# LOC123079896 Peroxin-7, Triticum aestivum

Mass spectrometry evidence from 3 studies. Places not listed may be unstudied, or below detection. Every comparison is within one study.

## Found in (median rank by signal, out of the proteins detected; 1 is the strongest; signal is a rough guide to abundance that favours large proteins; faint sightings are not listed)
- root  #2000 of 6100 (1 study)
- wheat flour  #1200 of 1900 (1 study)
- leaf  #1800 of 4100 (1 study)